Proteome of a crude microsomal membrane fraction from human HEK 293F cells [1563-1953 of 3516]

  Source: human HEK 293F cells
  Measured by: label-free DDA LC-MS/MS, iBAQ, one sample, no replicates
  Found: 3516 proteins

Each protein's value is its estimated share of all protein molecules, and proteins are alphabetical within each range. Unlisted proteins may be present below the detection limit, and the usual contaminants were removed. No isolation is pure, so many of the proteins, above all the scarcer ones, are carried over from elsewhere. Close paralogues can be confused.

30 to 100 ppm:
Gene	Annotated in
AASS	mitochondrion
ABCB10	mitochondrion
ABRACL	
ACAD11	peroxisome and mitochondrion
ACSF2	mitochondrion
ACSL1	mitochondrion and peroxisome
ADIPOR1	cell membrane
ADPGK	secreted
AGFG1	nucleus and cytoplasmic vesicle
AGPAT1	endoplasmic reticulum
AHNAK	nucleus
AHSA1	cytoplasm and cytosol
AKR1A1	cytoplasm and cytosol
ALG9	endoplasmic reticulum
AMFR	endoplasmic reticulum
ANO10	cell membrane
ANP32B	nucleus and cytoplasm
AP1G1	Golgi and cytoplasmic vesicle
AP1M1	Golgi and cytoplasmic vesicle
AP3D1	cytoplasm and Golgi
AP3M1	Golgi and cytoplasmic vesicle membrane
ARFGAP1	cytoplasm and Golgi
ARFGAP2	cytoplasm and Golgi
ARMC1	cytoplasm and mitochondrion
ARMC10	endoplasmic reticulum and mitochondrion
ARPC5	cytoplasm and cytoskeleton
ARSA	endoplasmic reticulum and lysosome
ATIC	cytoplasm and cytosol
ATP1B1	cell membrane and apical cell membrane
ATP6V1C1	cytoplasmic vesicle and secretory vesicle
ATP6V1D	membrane and cytoplasmic vesicle
ATXN2L	membrane and cytoplasm
B3GALT6	Golgi
B3GAT3	Golgi
BAIAP2L1	cytoplasm and cytoskeleton
BCCIP	nucleus and cytoplasm
BCKDHB	mitochondrion
BOLA2	cytoplasm and nucleus
BPHL	mitochondrion
BSDC1	
BZW2	cytoplasm
CAMLG	endoplasmic reticulum
CAP1	cell membrane
CAPNS1	cytoplasm and cell membrane
CARHSP1	cytoplasm and p-body
CBR4	mitochondrion
CCDC22	endosome and cytoplasm
CCDC93	early endosome
CCNT1	nucleus
CD44	cell membrane and cell projection
CDC5L	nucleus and cytoplasm
CEPT1	endoplasmic reticulum and nucleus
CHCHD4	mitochondrion
CKS1B	
CLCC1	endoplasmic reticulum
CLNS1A	cytoplasm and cytosol
CLTB	cytoplasmic vesicle membrane and membrane
COMMD3	cytoplasm and nucleus
COMMD9	nucleus and cytoplasmic vesicle
COMTD1	membrane
COPS6	nucleus and cytoplasm
CPSF6	nucleus and nucleoplasm
CRABP2	cytoplasm and endoplasmic reticulum
CRAT	endoplasmic reticulum and peroxisome
CSNK2A1/CSNK2A3	nucleus
CSNK2B	nucleus
CSTB	cytoplasm and nucleus
CTPS1	cytoplasm and cytosol
CTSA	lysosome
CUL1	
CYBC1	endoplasmic reticulum
CYP20A1	membrane
DCTN1	cytoplasm and cytoskeleton
DDAH1	
DDB1	cytoplasm and nucleus
DHODH	mitochondrion
DLG3	
DNAJC3	endoplasmic reticulum
DNLZ	mitochondrion
DNPH1	cytoplasm and nucleus
DPYSL3	cytoplasm and cell projection
DTYMK	
DUT	nucleus and mitochondrion
DYNC1LI1	cytoplasm and chromosome
DYNLT1	Golgi and cytoplasm
ECHDC1	cytoplasm and cytosol
EHHADH	peroxisome
EIF2A	
EIF4B	
EIF4G2	
EIF6	cytoplasm and nucleus
ELAC2	mitochondrion and nucleus
ELOC	nucleus
ENPP4	cell membrane
EPHA2	cell membrane and cell projection
EPS15L1	cell membrane and nucleus
ERMP1	endoplasmic reticulum
ETHE1	cytoplasm and nucleus
EXD2	mitochondrion and nucleus
FABP5	cytoplasm and nucleus
FAM120A	cytoplasm and cell membrane
FASTKD2	mitochondrion
FERMT2	cytoplasm and cell cortex
FHL1	
FIS1	mitochondrion and peroxisome
FKBP14	endoplasmic reticulum
FOXRED1	mitochondrion
FSTL1	secreted
FUBP3	nucleus
GART	
GATB	mitochondrion
GATC	mitochondrion
GEMIN2	nucleus and gem
GEMIN6	nucleus and nucleoplasm
GET1	endoplasmic reticulum
GGCT	
GIPC1	cytoplasm and membrane
GJA1	cell membrane and cell junction
GK/GK3	mitochondrion and nucleus
GLDC	mitochondrion
GLRX3	cytoplasm and cytosol
GLUL	cytoplasm and cytosol
GOLGA5	Golgi
GOLM1	Golgi
GOLPH3	Golgi and mitochondrion
GOSR2	Golgi and endoplasmic reticulum
GPM6A	cell membrane and cell projection
GPR89B/GPR89A	Golgi
GPX4	mitochondrion and cytoplasm
GRHPR	
GRIPAP1	early endosome membrane and recycling endosome membrane
GSR	mitochondrion and cytoplasm
GTPBP8	
HABP4	nucleus and cytoplasm
HDAC2	nucleus and cytoplasm
HDGF	nucleus and cytoplasm
HIKESHI	cytoplasm and cytosol
HLA-B	cell membrane and endoplasmic reticulum
HMOX1	endoplasmic reticulum
HNRNPH2	nucleus and nucleoplasm
HPCAL1/HPCA	membrane
HPRT1	cytoplasm
HSPBP1	
HTRA2	mitochondrion and endoplasmic reticulum
IBA57	mitochondrion
ICMT	endoplasmic reticulum
IDH3G	mitochondrion
IGF2R	Golgi and endosome membrane
ILVBL	endoplasmic reticulum
ISCA2	mitochondrion
JUP	cell junction and adherens junction
KIAA2013	membrane
KPNA1	cytoplasm and nucleus
KRAS	cell membrane and endomembrane system
KYAT3	
L2HGDH	mitochondrion
LARP1	cytoplasm and cytoplasmic granule
LASP1	cytoplasm and cell cortex
LEMD2	nucleus and cytoplasm
LIMS1/LIMS2	cell junction and focal adhesion
LIN28B	nucleus and nucleolus
LMF2	endoplasmic reticulum
LPCAT3	endoplasmic reticulum
LRRC47	
LSM2	nucleus
LSM6	cytoplasm and nucleus
M6PR	lysosome
MACROD1	nucleus
MAIP1	mitochondrion
MALSU1	mitochondrion
MAN2A1	Golgi
MAPK1	cytoplasm and cytoskeleton
MBLAC2	endoplasmic reticulum and cell membrane
MBOAT7	endoplasmic reticulum
MCAM	membrane
MCAT	mitochondrion
MCCC1	mitochondrion
MCM2	nucleus and chromosome
MCM4	nucleus and chromosome
MCM5	nucleus and chromosome
MCM7	nucleus and chromosome
MCTS1	cytoplasm
MFGE8	membrane and secreted
MGAT1	Golgi and cytoplasm
MGAT2	Golgi
MGME1	mitochondrion
MOSPD2	endoplasmic reticulum
MPV17	mitochondrion
MRPL43	mitochondrion
MRTO4	nucleus and nucleolus
MSH6	nucleus and chromosome
MSRB2	mitochondrion
MTARC2	mitochondrion and peroxisome
MTHFS	cytoplasm
MTIF2	mitochondrion
MTX2	mitochondrion
MYO6	Golgi and nucleus
NAA15	cytoplasm and nucleus
NAGLU	lysosome
NCAM1	cell membrane and secreted
NDFIP1	endosome membrane and Golgi
NDFIP2	endosome membrane and Golgi
NDUFAF7	mitochondrion
NDUFB4	mitochondrion
NECAP2	cytoplasmic vesicle and clathrin-coated vesicle membrane
NES	
NEU1	lysosome and cell membrane
NHLRC2	cytoplasm and cytosol
NPLOC4	cytoplasm and cytosol
NPM3	nucleus and nucleolus
NSFL1C	nucleus and Golgi
NUCB1	Golgi and cytoplasm
NUDT21	nucleus and cytoplasm
NUDT5	nucleus
NUP133	nucleus and nuclear pore complex
NUP214	nucleus and nuclear pore complex
NUP37	chromosome and centromere
NUP43	chromosome and centromere
NUP54	nucleus and nuclear pore complex
NUP88	nucleus and nuclear pore complex
NUP98	nucleus and nuclear pore complex
NUTF2	cytoplasm and cytosol
OGFOD3	membrane
OLA1	cytoplasm and nucleus
OSBPL8	endoplasmic reticulum and nucleus
P3H3	endoplasmic reticulum
PACSIN3	cytoplasm and cell membrane
PDCD10	cytoplasm and Golgi
PDK1	mitochondrion
PDK3	mitochondrion
PDPR	mitochondrion
PGM1	cytoplasm
PHPT1	cytoplasm
PIN1	nucleus and cytoplasm
PLS1	cytoplasm and cell projection
PNP	cytoplasm
PNPO	
PODXL	apical cell membrane and cell projection
PODXL2	membrane
POFUT2	endoplasmic reticulum and Golgi
PPIH	nucleus and cytoplasm
PPIL3	
PPOX	mitochondrion
PPP1R12A	cytoplasm and cytoskeleton
PRKACA	cytoplasm and cell membrane
PRKG1	cytoplasm
PRMT1	nucleus and nucleoplasm
PRPF40A	nucleus
PSMB1	cytoplasm and nucleus
PSMB2	cytoplasm and nucleus
PSMB3	cytoplasm and nucleus
PSMB5	cytoplasm and nucleus
PSMB7	cytoplasm and nucleus
PSMC3	
PSMD11	nucleus and cytoplasm
PSMD4	
PSME3	nucleus and cytoplasm
PSPC1	nucleus and nucleolus
PTGR1	cytoplasm
PTK7	membrane and cell junction
PUF60	nucleus
PUS1	mitochondrion and nucleus
PVR	cell membrane and secreted
PXMP2	peroxisome
PYCR3	cytoplasm
QRSL1	mitochondrion
RAB24	cytoplasm and cytosol
RAB8B	cell membrane and cytoplasmic vesicle
RAB9B	cell membrane and cytoplasmic vesicle
RABL3	
RAI14	cytoplasm and cytoskeleton
RALB	cell membrane and midbody
RBM14	nucleus and nucleolus
RBMS1	nucleus
RCC1	nucleus and chromosome
RECQL	nucleus
RFT1	endoplasmic reticulum
RMDN1	cytoplasm and cytoskeleton
RMND1	mitochondrion
RNASET2	secreted and lysosome
RNF5	cell membrane and mitochondrion
RPA3	nucleus
RPUSD3	mitochondrion
RRAS2	cell membrane and Golgi
RRM2B	cytoplasm and nucleus
RTN3	endoplasmic reticulum and Golgi
SAE1	nucleus
SAP18	nucleus and cytoplasm
SAR1B	endoplasmic reticulum and Golgi
SARS1	cytoplasm and nucleus
SCRIB	cell membrane and cell junction
SDHD	mitochondrion
SEC24A	cytoplasmic vesicle and copii-coated vesicle membrane
SELENOK	endoplasmic reticulum and cell membrane
SEPTIN6	cytoplasm and cytoskeleton
SERINC1	endoplasmic reticulum
SF1	nucleus
SF3A1	nucleus
SF3B1	nucleus
SF3B2	nucleus
SF3B3	nucleus
SF3B4	nucleus
SF3B6	nucleus
SGSH	lysosome
SH3BGRL	cytoplasm and cytosol
SLC12A2	basolateral cell membrane
SLC18B1	cytoplasmic vesicle and secretory vesicle membrane
SLC25A33	mitochondrion
SLC29A1	basolateral cell membrane and apical cell membrane
SLC30A7	Golgi and cytoplasmic vesicle
SLC30A9	mitochondrion and nucleus
SLC33A1	endoplasmic reticulum
SLC39A14	cell membrane and apical cell membrane
SLC39A7	endoplasmic reticulum and Golgi
SLIT2	secreted
SMAP	
SMC3	nucleus and chromosome
SMIM26	mitochondrion
SMN1	nucleus and gem
SMNDC1	nucleus and cajal body
SMPDL3B	secreted and cell membrane
SNRPN/SNRPB	nucleus
SNX9	cytoplasmic vesicle membrane and cell membrane
SPNS1	lysosome and mitochondrion
SPRYD7	
SQLE	microsome membrane and endoplasmic reticulum
SRM	
SRSF11	nucleus
STAM	cytoplasm and early endosome membrane
STUB1	cytoplasm and nucleus
STX10	Golgi
STX5	endoplasmic reticulum and Golgi
STXBP3	cytoplasm and cytosol
SURF1	mitochondrion
SYAP1	cytoplasm and perinuclear region
TAX1BP3	cytoplasm and nucleus
TBC1D10B	cytoplasm and cell membrane
TBC1D23	Golgi and cytoplasmic vesicle
TCERG1	nucleus
TGOLN2	cell membrane and Golgi
TIMM17A	mitochondrion
TIMM29	mitochondrion
TIMMDC1	mitochondrion
TM7SF3	cell membrane
TMEM147	endoplasmic reticulum and nucleus
TMEM160	mitochondrion
TMEM192	lysosome and late endosome
TMEM245	membrane
TMEM30A	membrane and cell membrane
TMEM38B	endoplasmic reticulum
TMEM59	late endosome membrane and lysosome
TMEM63A	lysosome and early endosome membrane
TPM4	cytoplasm and cytoskeleton
TRAPPC3	Golgi and endoplasmic reticulum
TRMT112	nucleus and nucleoplasm
TRUB1	nucleus and cytoplasm
TST	mitochondrion
TTYH3	cell membrane
TVP23B/TVP23C	membrane
TXNRD2	mitochondrion
UBE2E2/UBE2E1	
UBIAD1	endoplasmic reticulum and Golgi
UBXN1	cytoplasm
UCK2	
UQCC1	mitochondrion and cytoplasmic vesicle
VARS1	
VASP	cytoplasm and cytoskeleton
VCL	cell membrane and cell junction
VIPAS39	cytoplasm and cytoplasmic vesicle
VMP1	endoplasmic reticulum and cell membrane
VPS26B	cytoplasm and membrane
VPS35L	membrane and endosome
VPS45	Golgi and endosome membrane
WASHC2A	early endosome membrane and cell membrane
WASHC3	early endosome
WDR6	cytoplasm
WFS1	endoplasmic reticulum and cytoplasmic vesicle
XRCC4	nucleus and chromosome
XXYLT1	endoplasmic reticulum
YARS1	cytoplasm and nucleus
YES1	cell membrane and cytoplasm

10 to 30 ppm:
Gene name	Annotated in
FAM98A	
MFN1	mitochondrion and cytoplasm
MRPS24	mitochondrion
OCLN	cell membrane and cell junction
PRORP	mitochondrion
PTPRF	membrane
RNF13	endoplasmic reticulum and late endosome membrane
UBE2K	cytoplasm
VAMP4	Golgi
VRK2	cytoplasm and endoplasmic reticulum